RSA-14-44 (RSA-14-44 protein), Rattus norvegicus

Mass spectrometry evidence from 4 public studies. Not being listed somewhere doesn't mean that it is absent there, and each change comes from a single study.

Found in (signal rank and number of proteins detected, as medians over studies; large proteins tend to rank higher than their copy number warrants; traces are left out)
spermatids  #550 of 4200 (1 study)
spermatocytes  #760 of 4300 (1 study)
testis  #1900 of 4400 (2 studies, 1500 to 2300)
brain  #1800 of 3300 (1 study)
skeletal muscle  #1800 of 3400 (1 study)
Sertoli cells  #2100 of 4400 (1 study)

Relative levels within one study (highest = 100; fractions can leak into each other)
skeletal muscle 100, testis 38

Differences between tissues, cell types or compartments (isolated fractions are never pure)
testis vs kidney — Rattus norvegicus — quantified only in testis (n=4)